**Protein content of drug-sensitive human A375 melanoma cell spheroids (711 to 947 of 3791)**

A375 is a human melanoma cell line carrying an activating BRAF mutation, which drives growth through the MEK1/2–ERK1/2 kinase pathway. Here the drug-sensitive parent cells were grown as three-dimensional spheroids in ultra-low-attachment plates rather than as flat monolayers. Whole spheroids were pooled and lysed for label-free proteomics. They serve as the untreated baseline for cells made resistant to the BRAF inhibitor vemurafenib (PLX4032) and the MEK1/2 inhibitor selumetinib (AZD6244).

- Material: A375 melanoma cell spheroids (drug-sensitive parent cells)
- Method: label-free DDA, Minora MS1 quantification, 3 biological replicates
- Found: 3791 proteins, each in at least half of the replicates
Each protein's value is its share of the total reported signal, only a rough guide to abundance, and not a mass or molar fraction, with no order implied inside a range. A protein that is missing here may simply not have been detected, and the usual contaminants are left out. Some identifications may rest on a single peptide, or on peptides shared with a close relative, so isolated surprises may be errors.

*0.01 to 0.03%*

| gene name | protein |
| --- | --- |
| A0A1W2PNV4 | Actin-related protein 2/3 complex subunit 1A |
| ABCE1 | ATP-binding cassette sub-family E member 1 |
| ACADSB | Short/branched chain specific acyl-CoA dehydrogenase, mitochondrial |
| ACIN1 | Apoptotic chromatin condensation inducer in the nucleus |
| ACSF2 | Medium-chain acyl-CoA ligase ACSF2, mitochondrial |
| ACTL6A | Actin-like protein 6A |
| ADH5 | Alcohol dehydrogenase class-3 |
| ADSL | Adenylosuccinate lyase |
| ADSS2 | Adenylosuccinate synthetase isozyme 2 |
| AFDN | Afadin |
| AHSA1 | Activator of 90 kDa heat shock protein ATPase homolog 1 |
| AIMP2 | Aminoacyl tRNA synthase complex-interacting multifunctional protein 2 |
| AK1 | Adenylate kinase isoenzyme 1 |
| AK2 | Adenylate kinase 2, mitochondrial |
| ANP32E | Acidic leucine-rich nuclear phosphoprotein 32 family member E |
| APEH | Acylamino-acid-releasing enzyme |
| APRT | Adenine phosphoribosyltransferase |
| ARFGEF2 | Brefeldin A-inhibited guanine nucleotide-exchange protein 2 |
| ARHGEF1 | Rho guanine nucleotide exchange factor 1 |
| ARL8B | ADP-ribosylation factor-like protein 8B |
| ARPC3 | Actin-related protein 2/3 complex subunit 3 |
| ASPH | Aspartyl/asparaginyl beta-hydroxylase |
| ATP1B3 | Sodium/potassium-transporting ATPase subunit beta-3 |
| ATP5F1C | ATP synthase F(1) complex subunit gamma, mitochondrial |
| ATP5MK | ATP synthase F(0) complex subunit k, mitochondrial |
| BLMH | Bleomycin hydrolase |
| BPNT1 | 3'(2'),5'-bisphosphate nucleotidase 1 |
| BRIX1 | Ribosome biogenesis protein BRX1 homolog |
| BSG | Basigin |
| BZW2 | eIF5-mimic protein 1 |
| CACNA2D1 | Voltage-dependent calcium channel subunit alpha-2/delta-1 |
| CAPN1 | Calpain-1 catalytic subunit |
| CAST | Calpastatin |
| CAT | Catalase |
| CD109 | CD109 antigen |
| CD63 | Tetraspanin |
| CDIPT | CDP-diacylglycerol--inositol 3-phosphatidyltransferase |
| CDK5 | Cyclin-dependent kinase 5 |
| CDK9 | Cyclin-dependent kinase 9 |
| CEMIP2 | Cell surface hyaluronidase CEMIP2 |
| COL6A5 | Collagen alpha-5(VI) chain |
| COLGALT1 | Procollagen galactosyltransferase 1 |
| CORO1B | Coronin-1B |
| COTL1 | Coactosin-like protein |
| CPSF7 | Cleavage and polyadenylation specificity factor subunit 7 |
| CSNK1A1 | Casein kinase I isoform alpha |
| CTPS1 | CTP synthase 1 |
| CYCS | Cytochrome c |
| DBNL | Drebrin-like protein |
| DDT | D-dopachrome decarboxylase |
| DDX18 | ATP-dependent RNA helicase DDX18 |
| DDX19A | ATP-dependent RNA helicase DDX19A |
| DDX6 | Probable ATP-dependent RNA helicase DDX6 |
| DIAPH1 | Protein diaphanous homolog 1 |
| DIS3 | Exosome complex exonuclease RRP44 |
| DNAJA2 | DnaJ homolog subfamily A member 2 |
| DPM1 | Dolichol-phosphate mannosyltransferase subunit 1 |
| DUT | Deoxyuridine 5'-triphosphate nucleotidohydrolase, mitochondrial |
| ECPAS | Proteasome adapter and scaffold protein ECM29 |
| EEF1A2 | Elongation factor 1-alpha 2 |
| EIF2A | Eukaryotic translation initiation factor 2A |
| EIF2S2 | Eukaryotic translation initiation factor 2 subunit 2 |
| EIF3G | Eukaryotic translation initiation factor 3 subunit G |
| EIF4H | Eukaryotic translation initiation factor 4H |
| EIF5B | Eukaryotic translation initiation factor 5B |
| EMC2 | ER membrane protein complex subunit 2 |
| ENO2 | Gamma-enolase |
| EPS8L2 | Epidermal growth factor receptor kinase substrate 8-like protein 2 |
| ERO1A | ERO1-like protein alpha |
| ESD | S-formylglutathione hydrolase |
| ETHE1 | Persulfide dioxygenase ETHE1, mitochondrial |
| FAF2 | FAS-associated factor 2 |
| FARSA | Phenylalanine--tRNA ligase alpha subunit |
| FAU | Ubiquitin-like FUBI-ribosomal protein eS30 fusion protein |
| FLOT1 | Flotillin-1 |
| FN1 | Fibronectin |
| FOXP3 | Forkhead box P3, isoform CRA_b |
| GAA | Lysosomal alpha-glucosidase |
| GALE | UDP-glucose 4-epimerase |
| GBE1 | 1,4-alpha-glucan-branching enzyme |
| GFPT1 | Glutamine--fructose-6-phosphate aminotransferase [isomerizing] 1 |
| GLG1 | Golgi apparatus protein 1 |
| GLRX3 | Glutaredoxin-3 |
| GNAI2 | Guanine nucleotide-binding protein G(i) subunit alpha-2 |
| GNB2 | Guanine nucleotide-binding protein G(I)/G(S)/G(T) subunit beta-2 |
| GNL3 | Guanine nucleotide-binding protein-like 3 |
| GSPT1 | Eukaryotic peptide chain release factor GTP-binding subunit ERF3A |
| GSTO1 | Glutathione S-transferase omega-1 |
| GTF2I | General transcription factor II-I |
| GTPBP4 | GTP-binding protein 4 |
| H1-0 | Histone H1.0 |
| H1-10 | Histone H1.10 |
| H3-3A | Histone H3.3 |
| H3C15 | Histone H3.2 |
| HCFC1 | Host cell factor 1 |
| HDLBP | High density lipoprotein binding protein (Vigilin), isoform CRA_a |
| HIBADH | 3-hydroxyisobutyrate dehydrogenase, mitochondrial |
| HNRNPH3 | Heterogeneous nuclear ribonucleoprotein H3 |
| HP1BP3 | Heterochromatin protein 1-binding protein 3 |
| HSD17B12 | Very-long-chain 3-oxoacyl-CoA reductase |
| HSDL2 | Hydroxysteroid dehydrogenase-like protein 2 |
| IDH3A | Isocitrate dehydrogenase [NAD] subunit alpha, mitochondrial |
| IL13RA2 | Interleukin-13 receptor subunit alpha-2 |
| INPP5F | Phosphatidylinositide phosphatase SAC2 |
| IPO5 | Importin-5 |
| IPO7 | Importin-7 |
| IQGAP3 | Ras GTPase-activating-like protein IQGAP3 |
| ITGAV | Integrin alpha-V |
| LAMP1 | Lysosome-associated membrane glycoprotein 1 |
| LAMTOR1 | Ragulator complex protein LAMTOR1 |
| LAMTOR2 | Ragulator complex protein LAMTOR2 |
| LRRC47 | Leucine-rich repeat-containing protein 47 |
| LUC7L2 | Putative RNA-binding protein Luc7-like 2 |
| MAGEB1 | Melanoma-associated antigen B1 |
| MAGOH | Protein mago nashi homolog |
| MAGT1 | Dolichyl-diphosphooligosaccharide--protein glycosyltransferase subunit MAGT1 |
| MCM2 | DNA replication licensing factor MCM2 |
| MCM3 | DNA replication licensing factor MCM3 |
| MCM4 | DNA helicase |
| MCM5 | DNA replication licensing factor MCM5 |
| MCM6 | DNA replication licensing factor MCM6 |
| MCM7 | DNA replication licensing factor MCM7 |
| MLEC | Malectin |
| MRPS22 | Small ribosomal subunit protein mS22 |
| MYO6 | Unconventional myosin-VI |
| MYOF | Myoferlin |
| NAE1 | NEDD8-activating enzyme E1 regulatory subunit |
| NAP1L4 | Nucleosome assembly protein 1-like 4 |
| NDUFA9 | NADH dehydrogenase [ubiquinone] 1 alpha subcomplex subunit 9, mitochondrial |
| NDUFB10 | NADH dehydrogenase [ubiquinone] 1 beta subcomplex subunit 10 |
| NDUFS2 | NADH dehydrogenase [ubiquinone] iron-sulfur protein 2, mitochondrial |
| NDUFS3 | NADH dehydrogenase [ubiquinone] iron-sulfur protein 3, mitochondrial |
| NDUFV1 | NADH dehydrogenase [ubiquinone] flavoprotein 1, mitochondrial |
| NIT2 | Omega-amidase NIT2 |
| NME1 | Nucleoside diphosphate kinase A |
| NOMO1 | Nodal modulator 1 |
| NQO1 | NAD(P)H dehydrogenase [quinone] 1 |
| NT5E | 5'-nucleotidase |
| NUP210 | Nuclear pore membrane glycoprotein 210 |
| OAT | Ornithine aminotransferase, mitochondrial |
| OTUB1 | Ubiquitin thioesterase |
| PABPC4 | Polyadenylate-binding protein 4 |
| PAFAH1B1 | Platelet-activating factor acetylhydrolase IB subunit beta |
| PC | Pyruvate carboxylase, mitochondrial |
| PDLIM4 | PDZ and LIM domain protein 4 |
| PDPR | Pyruvate dehydrogenase phosphatase regulatory subunit, mitochondrial |
| PFKL | ATP-dependent 6-phosphofructokinase, liver type |
| PLAA | Phospholipase A-2-activating protein |
| PLIN3 | Perilipin-3 |
| PLS3 | Plastin-3 |
| PMPCB | Mitochondrial-processing peptidase subunit beta |
| POLDIP2 | Polymerase delta-interacting protein 2 |
| PPA1 | Inorganic pyrophosphatase |
| PPME1 | Protein phosphatase methylesterase 1 |
| PSMA4 | Proteasome subunit alpha type |
| PSMA5 | Proteasome subunit alpha type-5 |
| PSMB3 | Proteasome subunit beta type-3 |
| PSMB4 | Proteasome subunit beta type-4 |
| PSMB6 | Proteasome subunit beta type-6 |
| PSMB7 | Proteasome subunit beta type-7 |
| PSMD4 | 26S proteasome non-ATPase regulatory subunit 4 |
| PSMD7 | 26S proteasome non-ATPase regulatory subunit 7 |
| PSME1 | Proteasome activator complex subunit 1 |
| PSME3 | Proteasome activator complex subunit 3 |
| PSPC1 | Paraspeckle component 1 |
| PTPN1 | Tyrosine-protein phosphatase non-receptor type 1 |
| PXN | Paxillin |
| PYGL | Glycogen phosphorylase, liver form |
| PYGM | Glycogen phosphorylase, muscle form |
| RAB1A | Ras-related protein Rab-1A |
| RAB8A | Ras-related protein Rab-8A |
| RAE1 | mRNA export factor |
| RALY | RNA-binding protein Raly |
| RAP1B | Ras-related protein Rap-1b |
| RAVER1 | Ribonucleoprotein PTB-binding 1 |
| RBBP7 | Histone-binding protein RBBP7 |
| RBM14 | RNA-binding protein 14 |
| RBM3 | RNA-binding protein 3 |
| RBM39 | RNA-binding protein 39 |
| RBM8A | RNA-binding protein 8A |
| RCC1 | Regulator of chromosome condensation |
| RO60 | RNA-binding protein RO60 |
| RPL36AL | Ribosomal protein eL42-like |
| RPL39 | Large ribosomal subunit protein eL39 |
| RPS6KA3 | Ribosomal protein S6 kinase alpha-3 |
| RTCB | RNA-splicing ligase RtcB homolog |
| S100A11 | Protein S100-A11 |
| S100A4 | Protein S100-A4 |
| SAE1 | SUMO-activating enzyme subunit 1 |
| SARS | Serine--tRNA ligase, cytoplasmic |
| SCARB2 | Lysosome membrane protein 2 |
| SCFD1 | Sec1 family domain-containing protein 1 |
| SCRN1 | Secernin-1 |
| SEC23B | Protein transport protein Sec23B |
| SEC61B | Protein transport protein Sec61 subunit beta |
| SEPTIN7 | Septin-7 |
| SEPTIN9 | Septin-9 |
| SERPINB1 | Leukocyte elastase inhibitor |
| SF3A1 | Splicing factor 3A subunit 1 |
| SFXN1 | Sideroflexin-1 |
| SLC25A6 | ADP/ATP translocase 3 |
| SLC26A2 | Sulfate transporter |
| SLC3A2 | 4F2 cell-surface antigen heavy chain |
| SNRNP70 | U1 small nuclear ribonucleoprotein 70 kDa |
| SNRPA | U1 small nuclear ribonucleoprotein A |
| SRP72 | Signal recognition particle subunit SRP72 |
| SRP9 | Signal recognition particle 9 kDa protein |
| SRPRA | Signal recognition particle receptor subunit alpha |
| SRRM2 | Serine/arginine repetitive matrix protein 2 |
| SRRT | Serrate RNA effector molecule homolog |
| SRSF2 | Serine/arginine-rich-splicing factor 2 |
| SSB | Lupus La protein |
| STAT3 | Signal transducer and activator of transcription 3 |
| STAU1 | Double-stranded RNA-binding protein Staufen homolog 1 |
| STT3A | Dolichyl-diphosphooligosaccharide--protein glycosyltransferase subunit STT3A |
| STUB1 | E3 ubiquitin-protein ligase CHIP |
| SUGT1 | Protein SGT1 homolog |
| SURF4 | Surfeit locus protein 4 |
| TCOF1 | Treacle protein |
| THRAP3 | Thyroid hormone receptor-associated protein 3 |
| TKFC | Triokinase/FMN cyclase |
| TM9SF1 | Transmembrane 9 superfamily member 1 |
| TMED9 | Transmembrane emp24 domain-containing protein 9 |
| TMEM43 | Transmembrane protein 43 |
| TOP2B | DNA topoisomerase 2-beta |
| TPM3 | Tropomyosin alpha-3 chain |
| TSFM | Elongation factor Ts, mitochondrial |
| TUBB4A | Tubulin beta-4A chain |
| TXNDC17 | Thioredoxin domain-containing protein 17 |
| TXNL1 | Thioredoxin-like protein 1 |
| U2AF1 | Splicing factor U2AF 35 kDa subunit |
| UBE2K | Ubiquitin-conjugating enzyme E2 K |
| UBE2L3 | Ubiquitin-conjugating enzyme E2 L3 |
| UBE2M | NEDD8-conjugating enzyme Ubc12 |
| USP14 | Ubiquitin carboxyl-terminal hydrolase 14 |
| VAT1L | Synaptic vesicle membrane protein VAT-1 homolog-like |
| ZNF207 | BUB3-interacting and GLEBS motif-containing protein ZNF207 |